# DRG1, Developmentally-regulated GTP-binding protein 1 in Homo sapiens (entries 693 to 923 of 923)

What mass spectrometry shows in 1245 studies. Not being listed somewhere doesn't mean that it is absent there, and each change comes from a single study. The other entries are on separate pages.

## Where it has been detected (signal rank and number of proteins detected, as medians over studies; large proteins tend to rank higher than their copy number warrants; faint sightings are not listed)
- sperm [no. 3100 of 6800 (2 studies, 2500 to 3700)]
- myocardium [no. 2900 of 6000 (1 study)]
- mature monocyte-derived dendritic cells [no. 2300 of 3800 (1 study)]
- monocyte-derived mature dendritic cells [no. 2400 of 3900 (1 study)]
- iPSC-derived cardioids [no. 2600 of 4600 (1 study)]
- thoracic aorta [no. 3100 of 6800 (1 study)]
- patient-derived glioblastoma cells [no. 2400 of 4100 (1 study)]
- substantia nigra [no. 2700 of 5000 (2 studies, 2600 to 2800)]
- skin-derived mast cells [no. 2500 of 4100 (1 study)]
- kidney cortex [no. 2200 of 3100 (3 studies, 420 to 2900)]
- monocyte-derived mature dendritic cells (Homo sapiens with Human alphaherpesvirus 2) [no. 2400 of 3900 (1 study)]
- left atrium [no. 2900 of 5300 (1 study)]
- brain [no. 2700 of 4900 (4 studies, 2100 to 3000)]
- occipital cortex [no. 2400 of 3800 (1 study)]
- white matter [no. 2900 of 5200 (2 studies, 1900 to 3800)]
- proximal tubular epithelial cells [no. 3100 of 6400 (1 study)]
- choroid plexus organoids [no. 3100 of 6300 (1 study)]
- SK-N-SH cells (Homo sapiens with West Nile virus) [no. 2200 of 3200 (1 study)]
- bronchoalveolar lavage fluid [no. 2700 of 4600 (1 study)]
- pelvis [no. 2900 of 5400 (1 study)]
- right atrial appendage [no. 2500 of 3900 (1 study)]
- D283 Med cells [no. 3900 of 9600 (1 study)]
- subcutaneous adipose tissue [no. 2800 of 4800 (2 studies, 2200 to 3400)]
- bile duct [no. 2800 of 4600 (1 study)]
- pancreatic stroma [no. 3000 of 5300 (1 study)]
- skull [no. 2900 of 5100 (1 study)]
- aortic smooth muscle cells [no. 3000 of 5300 (1 study)]
- prostate cancer organoids [no. 3500 of 7100 (1 study)]
- urinary bladder [no. 2800 of 4600 (1 study)]
- mature monocyte-derived dendritic cells (Homo sapiens with human herpesvirus 2) [no. 2600 of 3800 (1 study)]
- hippocampus [no. 2900 of 4800 (1 study)]
- craniopharyngioma [no. 3100 of 5300 (1 study)]
- mature monocyte-derived dendritic cells (Homo sapiens with human herpesvirus 1) [no. 2600 of 3800 (1 study)]
- brainstem [no. 2700 of 4000 (1 study)]
- cerebral cortex [no. 3200 of 5500 (4 studies, 1700 to 3600)]
- monocyte-derived mature dendritic cells (Homo sapiens with Human alphaherpesvirus 1) [no. 2700 of 3900 (1 study)]
- right atrium [no. 3200 of 5200 (2 studies, 2900 to 3400)]
- tumor-associated macrophages [no. 3000 of 4700 (2 studies, 1500 to 4500)]
- blood platelets [no. 2900 of 4100 (1 study)]
- vertebra bone marrow [no. 3600 of 5400 (1 study)]
- pelvis bone marrow [no. 3700 of 5500 (1 study)]
- HFFF2 cells (Homo sapiens with Human betaherpesvirus 5) [no. 4400 of 6800 (1 study)]
- HFFF2 cells [no. 4500 of 6700 (1 study)]

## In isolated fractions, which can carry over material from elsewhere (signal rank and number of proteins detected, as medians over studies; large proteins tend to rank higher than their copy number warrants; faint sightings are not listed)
- HEK293F cells, sucrose cushion pellet [no. 140 of 2000 (1 study)]
- K562 cells, NP-40-soluble fraction [no. 350 of 5400 (1 study)]
- T24 cells, extracellular matrix [no. 180 of 880 (1 study)]
- fibroblasts, organelles (Homo sapiens with Murine respirovirus) [no. 610 of 6700 (1 study)]
- IMR-90 cells, soluble fraction [no. 640 of 7100 (1 study)]
- iPSC-derived cardiac fibroblast matrix, decellularized extracellular matrix [no. 580 of 5700 (1 study)]
- HEK293F cells, cytoplasm [no. 600 of 5700 (1 study)]
- NCI-H358 cells in decellularized lung scaffold, extracellular matrix extract (Homo sapiens with Rattus norvegicus) [no. 470 of 3000 (1 study)]
- fibroblasts, organelles [no. 740 of 6700 (1 study)]
- BLaER1 cells, chromatin [no. 650 of 4800 (1 study)]
- HEK293 cells, Sarkosyl-soluble fraction [no. 550 of 3300 (1 study)]
- C-33 A cells, cytoplasm [no. 460 of 2300 (1 study)]
- naive pluripotent stem cells, chromatin [no. 730 of 5600 (1 study)]
- BEAS-2B cells, nucleus [no. 610 of 3600 (1 study)]
- HCT116 cells, nucleus [no. 780 of 4700 (1 study)]
- MM.1S cells, cell surface [no. 620 of 2900 (1 study)]
- HEK293F cells, microsomes [no. 690 of 3500 (1 study)]
- HEK293 cells, cytosol [no. 540 of 2200 (2 studies, 200 to 890)]
- brain microvascular endothelial cells, extracellular vesicles [no. 650 of 2900 (1 study)]
- HEK293F cells, cytosol [no. 660 of 2900 (1 study)]
- Expi293F cells, extracellular vesicles [no. 700 of 2900 (1 study)]
- HEK293T cells, microsomes [no. 1100 of 6400 (1 study)]
- IMR-90 cells, insoluble fraction [no. 1100 of 7300 (1 study)]
- MDA-MB-231 cells, cytosol [no. 910 of 4200 (1 study)]
- MIA PaCa-2 cells, membranes [no. 680 of 2300 (1 study)]
- pancreatic cancer cell lines, culture medium [no. 920 of 4100 (1 study)]
- T128 cells, cell surface [no. 760 of 2800 (1 study)]
- HEK293T cells, lysosomes [no. 780 of 2700 (1 study)]
- BEAS-2B cells, cytoplasm [no. 930 of 3800 (1 study)]
- lung cancer cell lines, culture medium [no. 980 of 4100 (1 study)]
- U2OS cells, microtubule-enriched residue [no. 840 of 2800 (1 study)]
- KBM-7 cells, chromatin [no. 920 of 3200 (1 study)]
- Huh7 cells, cytoplasm [no. 1200 of 5700 (1 study)]
- HEK293 cells, soluble fraction [no. 1100 of 4300 (1 study)]
- foreskin fibroblasts, cytoplasm [no. 1300 of 5900 (1 study)]
- Jurkat cells, extracellular vesicles [no. 1200 of 4600 (1 study)]
- cancer-associated fibroblasts, culture medium [no. 1200 of 4100 (1 study)]
- rhabdomyosarcoma cells, membranes [no. 1200 of 4500 (1 study)]
- engineered vascular tissue, ECM-enriched extract (guanidine) [no. 1600 of 7800 (1 study)]
- colorectal cancer cell lines, culture medium [no. 1200 of 4100 (1 study)]
- MDA-MB-231 cells, nucleus [no. 1300 of 4600 (1 study)]
- engineered vascular tissue, soluble extract [no. 1900 of 8100 (1 study)]
- fibroblasts, nucleus [no. 1900 of 6600 (1 study)]
- fibroblasts, nucleus (Homo sapiens with Murine respirovirus) [no. 1900 of 6600 (1 study)]

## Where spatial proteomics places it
- ribosome [Flp-In 293 cells, U2OS cells]

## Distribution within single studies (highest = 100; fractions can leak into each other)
- thyroid cancer cells 100, pleura cancer cell lines 78, soft tissue cancer cell lines 76, kidney cancer cell lines 75, down to autonomic ganglia cancer cell lines 41
- induced pluripotent stem cells 100, neural progenitor cells 26, cortical neurons 5
- induced pluripotent stem cells 100, embryoid bodies 87, foreskin fibroblasts 51
- RKO cells 100, induced pluripotent stem cells 80, HT-29 cells 51
- UT-7 cells 100, HEL92.1.7 cells 99, U-937 cells 98, SD-1 cells 96, down to OCI-AML2 cells 43
- G-361 cells 100, RPMI-7951 cells 82, SK-MEL-3 cells 67, A375 cells 64, down to SH-4 cells 49
- COR-L24 cells 100, SU.86.86 cells 49, TT cells 42, KYSE-270 cells 29
- embryonic stem cells 100, 2102Ep cells 72, foreskin fibroblasts 10
- fractions of trophectoderm stem cells: whole 100, extracellular vesicles 63, nanovesicles 45
- Panc 10.05 cells 100, AsPC-1 cells 73, HPAC cells 71, MIA PaCa-2 cells 61, down to SW1990 cells 22
- NCI-H1437 cells culture medium 100, NCI-H23 cells culture medium 82, NCI-H1975 cells culture medium 46
- bone marrow reticulocytes 100
- fractions of HEK293T cells: whole 100, microsomes 79, REEP5-positive ER membrane vesicles 49

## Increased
- EBV infection (4 days) vs uninfected [primary B cells isolated from human peripheral blood and cultured]: 1.5x (n=3)
- EBV infection (7 days) vs uninfected [primary B cells isolated from human peripheral blood and cultured]: 1.4x (n=3)
- EBV infection (14 days) vs uninfected [primary B cells isolated from human peripheral blood and cultured]: 1.4x (n=3)
- bone marrow (immature) reticulocytes vs circulating reticulocytes [human bone marrow reticulocytes vs human circulating reticulocytes isolated from peripheral blood]: 12x (n=4)
- triple-negative breast tumor vs matched adjacent non-tumor tissue [surgically resected breast tissue from patients with triple-negative breast cancer]: 1.8x (n=9)
- SARS-CoV-2 infection (24 h) vs mock [human Calu-3 cells]: 1.5x (n=3)
- primary colorectal cancer tumour vs normal colon tissue [formalin-fixed paraffin-embedded tissue from colorectal cancer patients]: 1.7x (n=16)
- Httex1 72Q-GFP vs GFP alone [urea-soluble insoluble fraction of human HEK293 cells transfected with huntingtin exon 1 constructs]: 2.1x (n=3)
- MG132 vs DMSO in cysteine-free medium [human HEK293T cells]: 2.1x (n=4)
- MLN4924 vs DMSO in cysteine-free medium [human HEK293T cells]: 1.6x (n=4)
- iPSC 201B7 vs parental dermal fibroblasts [human induced pluripotent stem cells 201B7 vs human dermal fibroblasts HDF1388 in culture]: 2.1x (n=3)
- JC polyomavirus infection (day 21) vs mock infection [small extracellular vesicles from the supernatant of human iPSC-derived astrocytes]: 1.6x (n=4)
- basal-out suspension culture vs Matrigel culture, both in differentiation medium for 6 days [human jejunal enteroids derived from adult stem cells]: 1.6x (n=4)
- apical-out suspension culture vs Matrigel culture, both in differentiation medium for 6 days [human jejunal enteroids derived from adult stem cells]: 2.1x (n=4)
- lung tumor vs normal tumor-adjacent tissue [lung tissue of non-small cell lung cancer patients]: 1.7x (n=25)
- classical Hodgkin lymphoma cells vs small lymphocytic lymphoma cells [laser-microdissected cells from FFPE lymph node tissue of a patient with composite lymphoma]: 2.4x (n=4, technical repeats)
- Plasmax vs DMEM culture medium [human MDA-MB-231BR breast cancer cells]: quantified only in Plasmax (n=3)
- CPYPP (10 µM, 24 h) vs untreated [human MDA-MB-435 cells]: 1.5x (n=2)
- 12 h after enzymatic dissociation vs undissociated monolayer [human induced pluripotent stem cell-derived retinal pigment epithelium monolayers]: 1.4x (n=3)
- 48 h after enzymatic dissociation vs undissociated monolayer [human induced pluripotent stem cell-derived retinal pigment epithelium monolayers]: 1.7x (n=3)
- leiomyosarcoma vs undifferentiated pleomorphic sarcoma [formalin-fixed paraffin-embedded soft tissue sarcoma tumours from patients]: 2x (n=10)
- H2O2 (60 min) vs untreated [chromatin fraction of human U2OS cells]: 2.7x (n=4)
- TBXT-inhibiting DARPin D4 vs control DARPin E3_5, both with non-targeting sgRNA [human UM-Chor1 chordoma cells expressing Cas9]: 1.6x (n=3)

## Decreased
- 6-thioguanine vs untreated, in parental cells [human A375 melanoma cells]: quantified only in parental untreated (n=3, technical repeats)
- term vs second trimester gestation [extracellular vesicles isolated from human amniotic fluid]: 2.4x (n=6)
- TNT10 nanotube surface vs untreated titanium scaffold [human bone marrow mesenchymal stem cells (hBMSCs) cultured on porous Ti-6Al-4V scaffolds for 24 h]: 2.1x (n=3)
- day 25 vs day 0 of differentiation [human cerebral organoids derived from stem cells]: 1.5x (n=4)
- day 43 vs day 0 of differentiation [human cerebral organoids derived from stem cells]: 1.3x (n=4)
- day 120 vs day 0 of differentiation [human cerebral organoids derived from stem cells]: 1.3x (n=4)
- 1% O2 vs 20% O2 for 7 days [primary human coronary artery endothelial cells cultured for 7 days]: 1.5x (n=5)
- neurons vs neural progenitor cells [cortical neurons differentiated from human induced pluripotent stem cells vs neural progenitor cells differentiated from human induced pluripotent stem cells]: 3.8x (n=6)
- cortical organoids (IDMA medium) vs undifferentiated iPSCs [10-week cortical organoids differentiated from human induced pluripotent stem cells vs human induced pluripotent stem cells (UCLiOO017-A-1 line)]: 1.9x (n=3)
- cortical organoids (BrainPhys medium) vs undifferentiated iPSCs [10-week cortical organoids differentiated from human induced pluripotent stem cells vs human induced pluripotent stem cells (UCLiOO017-A-1 line)]: 4.4x (n=3)
- STM METTL3 inhibitor vs DMSO [cultured human cells]: 1.3x (n=4)
- 30 days of differentiation vs undifferentiated stem cells [human neocortex-derived neuroepithelial stem cell cultures]: 2.2x (n=3)
- 60 days of differentiation vs undifferentiated stem cells [human neocortex-derived neuroepithelial stem cell cultures]: 3x (n=3)
- 90 days of differentiation vs undifferentiated stem cells [human neocortex-derived neuroepithelial stem cell cultures]: 2.5x (n=3)
- 120 days of differentiation vs undifferentiated stem cells [human neocortex-derived neuroepithelial stem cell cultures]: 3.6x (n=2)
- 3D bioreactor vs 2D plate culture, supermeres [conditioned medium of human DiFi colorectal cancer cells]: 7.8x (n=3)
- embryoid body differentiation vs undifferentiated stem cells [embryoid bodies differentiated from human HS980 embryonic stem cells vs human HS980 embryonic stem cells]: 1.4x (n=3)
- YRDC knockdown vs control knockdown, both in high threonine medium [human GSC456 glioblastoma stem cells]: 1.3x (n=4)
- gefitinib-resistant HCC827/GR vs parental HCC827 [human HCC827 lung adenocarcinoma cells]: 1.8x (n=3)
- MRPS27 knockout vs wild type [human HEK293 cells]: 1.7x (n=4)
- day 12 of hepatogenic differentiation vs day 0 undifferentiated [human induced pluripotent stem cells undergoing hepatogenic differentiation]: 3.3x (n=4)
- day 12 of HC3X differentiation vs day 0 undifferentiated [human induced pluripotent stem cells undergoing hepatogenic differentiation]: 4.4x (n=4)
- day 20 of HC3X differentiation vs day 0 undifferentiated [human induced pluripotent stem cells undergoing hepatogenic differentiation]: 10x (n=4)
- narciclasine (24 h) vs DMSO [human HMC3 microglial cells]: 1.6x (n=3)
- ionizing radiation-induced senescence vs proliferating cells [human hTERT RPE-1 retinal pigment epithelial cells]: 1.5x (n=4)
- poliovirus (4 h) vs mock [polysomes isolated from human Huh7 cells]: 5.4x (n=3)
- day 7 vs day 0 of differentiation [human imBMEP-A immortalized bone marrow erythroid progenitor cells]: 2.1x (n=8)
- Ngn2-induced neurons (18 days) vs hiPSCs [human hiPSC-derived Ngn2-induced neurons vs human hiPSCs]: 5.5x (n=2)
- differentiation time point 10 vs time point 1 [human iPSC-derived NGN2-induced glutamatergic neurons]: 2.8x (n=2)
- day 2 vs day 0 of neuronal differentiation [H9 human embryonic stem cells differentiating into induced neurons by NGN2 induction]: 1.5x (n=2)
- day 4 vs day 0 of neuronal differentiation [H9 human embryonic stem cells differentiating into induced neurons by NGN2 induction]: 1.6x (n=2)
- day 6 vs day 0 of neuronal differentiation [H9 human embryonic stem cells differentiating into induced neurons by NGN2 induction]: 1.8x (n=2)
- day 8 vs day 0 of neuronal differentiation [H9 human embryonic stem cells differentiating into induced neurons by NGN2 induction]: 2.7x (n=2); this study has 2 more such comparisons
- 9 days of differentiation vs undifferentiated iPSCs [human iPSC-derived NGN2-induced glial-free excitatory neurons (igNeurons) differentiated from iPSCs]: 5x (n=3)
- day 40 neurons vs undifferentiated iPSCs [human iPSC-derived NGN2-induced glial-free excitatory neurons (igNeurons) differentiated from iPSCs]: 10x (n=3)
- day 7 of neuronal induction vs undifferentiated iPSCs [human iPSC-derived cells carrying doxycycline-inducible NGN2, cultured feeder-free]: 2.8x (n=3)
- day 14 of neuronal induction vs undifferentiated iPSCs [human iPSC-derived cells carrying doxycycline-inducible NGN2, cultured feeder-free]: 3.4x (n=3)
- day 17 of differentiation vs day 0 [human induced pluripotent stem cells differentiated into keratinocytes in culture]: 1.6x (n=5)
- day 7 of neuronal differentiation vs undifferentiated iPSCs [human KOLF2.1J iPSCs differentiated into neurons in culture]: 2x (n=5)
- day 10 of neuronal differentiation vs undifferentiated iPSCs [human KOLF2.1J iPSCs differentiated into neurons in culture]: 2.7x (n=5)
- day 14 of neuronal differentiation vs undifferentiated iPSCs [human KOLF2.1J iPSCs differentiated into neurons in culture]: 3.4x (n=5)
- day 21 of neuronal differentiation vs undifferentiated iPSCs [human KOLF2.1J iPSCs differentiated into neurons in culture]: 3.7x (n=5)
- day 28 of neuronal differentiation vs undifferentiated iPSCs [human KOLF2.1J iPSCs differentiated into neurons in culture]: 3.8x (n=5)
- day 5 vs day 0 of doxycycline-induced NGN3 differentiation [human NGN3-inducible iPSC-derived neurons (NGN3m line) differentiated in culture]: 1.8x (n=3)
- day 5 vs day 3 of doxycycline-induced NGN3 differentiation [human NGN3-inducible iPSC-derived neurons (NGN3m line) differentiated in culture]: 1.5x (n=3)
- day 7 of differentiation vs day 0 iPSCs [human Ff-I01 iPSCs differentiated into hepatocyte-like cells in 2D culture]: 1.7x (n=3)
- day 9 of differentiation vs day 0 iPSCs [human Ff-I01 iPSCs differentiated into hepatocyte-like cells in 2D culture]: 1.7x (n=3)
- day 11 of differentiation vs day 0 iPSCs [human Ff-I01 iPSCs differentiated into hepatocyte-like cells in 2D culture]: 1.7x (n=3)
- day 13 of differentiation vs day 0 iPSCs [human Ff-I01 iPSCs differentiated into hepatocyte-like cells in 2D culture]: 2.3x (n=3); this study has 2 more such comparisons
- imatinib-resistant ImR vs parental K562, both drug-free [human K562 chronic myeloid leukemia cells and their imatinib-resistant derivative ImR]: 1.5x (n=4)
- day 15 of differentiation vs day 0, wild type [human LUHMES cells differentiated towards neurons in culture]: 2.3x (n=3)
- fibrotic honeycomb airways vs non-fibrotic control airways [airway cells laser-microdissected from human lung tissue sections]: 1.9x (n=6)
- palbociclib (7 days) vs DMSO, in serum-containing medium [human MDA-MB-231 breast cancer cells]: 1.5x (n=2)
- FT709 (10 µM, 24 h) vs DMSO [human MiaPaCa-2 pancreatic cancer cells]: 1.6x (n=6)
- WEHI-092 (10 µM, 24 h) vs DMSO [human MiaPaCa-2 pancreatic cancer cells]: 1.5x (n=5)
- neural progenitor cells vs pluripotent stem cells [neural progenitor cells differentiated from human induced pluripotent stem cells vs human induced pluripotent stem cells]: 3.8x (n=6)
- day 21 neural stem cells vs day 0 iPSCs [3D neural stem cell spheroids derived from human SBAD2 iPSCs by neural induction vs human SBAD2 induced pluripotent stem cells]: 1.6x (n=5)
- 5 uM brequinar (7 days) vs DMSO [human PaTu-8902 pancreatic cancer cells]: 1.3x (n=3)
- PC3 prostate cancer cells vs benign RWPE-1 cells, both in MEM [human PC3 prostate cancer cells vs human RWPE-1 benign prostate epithelial cells]: 1.5x (n=3)
- day 3 vs day 0 of neuronal induction, 2D culture [human ReNcell neural stem cells differentiated into neurons]: 1.4x (n=2)
- day 8 vs day 0 of neuronal induction, 2D culture [human ReNcell neural stem cells differentiated into neurons]: 1.6x (n=2)
- day 18 vs day 0 of neuronal induction, 2D culture [human ReNcell neural stem cells differentiated into neurons]: 1.5x (n=2)
- day 3 vs day 0 of neuronal induction, 3D culture [human ReNcell neural stem cells differentiated into neurons]: 1.4x (n=2); this study has 2 more such comparisons
- retinoic acid (7 days) vs vehicle [human SH-SY5Y neuroblastoma cells]: 1.7x (n=3)
- Sertoli cell only syndrome vs obstructive azoospermia with normal spermatogenesis [formalin-fixed paraffin-embedded testis biopsies from men with azoospermia]: 1.5x (n=9)
- PMA-differentiated M0 macrophages vs undifferentiated THP-1 monocytes [PMA-differentiated human THP-1 macrophages vs human THP-1 cells]: 1.8x (n=3)
- reconditioning with whole blood vs decellularized [tissue-engineered human veins]: 1.3x (n=15)

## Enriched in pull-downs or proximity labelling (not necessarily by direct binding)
- NCAP-GFP-His pull-down vs GFP-His alone, both untreated [anti-His pull-downs from human A549 lung carcinoma cells transfected with GFP-His-tagged constructs]: 3.1x (n=3)
- PIH1D1 BioID vs EGFP BioID, with FBS [streptavidin pull-downs of BioID-labelled proteins from human Flp-In T-REx 293 cells]: 2.9x (n=3)
- PIH1D1 BioID vs EGFP BioID, starvation [streptavidin pull-downs of BioID-labelled proteins from human Flp-In T-REx 293 cells]: 2x (n=3)
- ZCCHC4-GFP pull-down vs GFP alone [anti-GFP pull-downs from human HEK293 cells expressing ZCCHC4-GFP vs anti-GFP pull-downs from human HEK293 cells expressing GFP]: 6.7x (n=6)
- G73,74A FUBI-eS30-StHA pull-down vs HASt-GFP pull-down [StrepTactin pull-downs from human HEK293 Flp-In T-REx cells]: quantified only in G73,74A mutant (n=3)
- G74V FUBI-eS30-StHA pull-down vs HASt-GFP pull-down [StrepTactin pull-downs from human HEK293 Flp-In T-REx cells]: quantified only in G74V mutant (n=3)
- K57A-Rlig1 pull-down vs bead control, menadione-treated cells [pull-downs with recombinant K57A-Rlig1 from lysates of human HEK293 Rlig1-knockout cells vs pull-downs with beads alone from lysates of human HEK293 Rlig1-knockout cells]: 4.5x (n=3)
- TurboID-RNF10 (24 h) pull-down vs TurboID-eGFP (6 h induction) pull-down [streptavidin pull-downs of biotinylated proteins from human HEK293 Flp-In cells expressing TurboID-RNF10 vs streptavidin pull-downs of biotinylated proteins from human HEK293 Flp-In cells expressing TurboID-eGFP]: 3.5x (n=3)
- BmTyr with Cu labeling vs untransfected [human HEK293T cells, nucleus proximity-labeling samples]: quantified only in BmTyr Cu (n=3)
- TRMT112-BirA* pull-down vs BirA* alone [BioID streptavidin pull-downs from human HEK293T cells]: 3.6x (n=5)
- TRMT112-BirA* pull-down vs eGFP-BirA* [BioID streptavidin pull-downs from human HEK293T cells]: 3.3x (n=5)
- RPL19-9xFLAG pull-down vs parental HEK293T pull-down [anti-FLAG pull-downs from human HEK293T cells]: 2.1x (n=4)
- RPL28-9xFLAG pull-down vs parental HEK293T pull-down [anti-FLAG pull-downs from human HEK293T cells]: 3.5x (n=4)
- RPS18-9xFLAG pull-down vs parental HEK293T pull-down [anti-FLAG pull-downs from human HEK293T cells]: 4.3x (n=4)
- TMEM9B-AS1 RNA pull-down vs negative control RNA pull-down [RNA pull-downs from differentiated primary human skeletal muscle myotubes]: 10x (n=3)
- anti-BCOR pull-down vs rabbit IgG, DMSO-treated cells [RIME pull-downs from human OCI-Ly7 lymphoma cells]: 2.1x (n=4)
- anti-BOLL pull-down vs IgG control pull-down [immunoprecipitates from oocyte-like cells differentiated from human H9 embryonic stem cells with BMP4 and BOLL overexpression]: 2.6x (n=2)
- probe 1 vs Navtemadlin alone without probe [streptavidin-enriched proteins from human SJSA-1 cells photo-crosslinked with clickable probes]: quantified only in Probe 1 (n=4)
- probe 2 vs Navtemadlin alone without probe [streptavidin-enriched proteins from human SJSA-1 cells photo-crosslinked with clickable probes]: quantified only in Probe 2 (n=4)
- OB-b3 probe vs parent compound OB-b alone [streptavidin-type (NeutrAvidin) enrichment of probe-labelled proteins from human SJSA-1 cells]: quantified only in probe (n=4)
- poly(I:C) vs poly(C) [nucleic acid affinity pull-downs from lysates of human THP-1 cells]: 25x (n=4)

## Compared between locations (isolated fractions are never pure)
- embryonal carcinoma cells vs foreskin fibroblasts [Homo sapiens]: 6x higher (n=3)
- immune-enriched vs tumor-enriched cellular neighborhood [archival FFPE triple-negative breast cancer tissue, laser-microdissected cellular neighborhoods]: 1.6x lower (n=4)
- nucleus vs cytosol, resting cells [Homo sapiens CD4+ T cells]: 3.1x lower (n=3)
- membrane/organelle fraction vs cytosol, resting cells [Homo sapiens CD4+ T cells]: 2.6x lower (n=3)
- embryonic stem cells vs foreskin fibroblasts [Homo sapiens]: 8.2x higher (n=3)
- fibroblasts vs iPSCs [Homo sapiens]: 1.8x lower (n=3)
- foreskin fibroblasts vs H9 embryonic stem cells [Homo sapiens]: 1.4x lower (n=3)
- foreskin fibroblasts vs HS980 embryonic stem cells [Homo sapiens]: 1.7x lower (n=3)
- nuclear vs cytoplasmic fraction, mock-infected [Homo sapiens foreskin fibroblasts]: 4.6x lower (n=3)
- nuclear fraction vs cytoplasmic fraction [Homo sapiens HEK293F cells]: 3.7x lower (n=4)
- microsomes vs cell lysate [human HEK293T cells expressing cleavable epitope-tagged SEC61b]: 1.4x lower (n=3)
- HT-29 cells vs iPSCs [Homo sapiens]: 1.6x lower (n=3)
- MCF-7 vs HEK293 cells [Homo sapiens]: 1.5x lower (n=3)
- islets vs exocrine tissue, non-pregnant [Homo sapiens]: 1.9x lower (n=6)
- stroma vs tumor epithelium [Homo sapiens]: 2.1x lower (n=15)
- SCC-25 cells vs HSC-6 cells [Homo sapiens]: 2x higher (n=3)
- small membrane-bound remnants vs cell lysate [human SW480 colorectal cancer cells]: 2.6x higher (n=3)
- extruded nanovesicles vs whole cell lysate [Homo sapiens trophectoderm stem cells]: 2.7x lower (n=5)
- extracellular vesicles vs whole cell lysate [Homo sapiens trophectoderm stem cells]: 1.6x lower (n=6)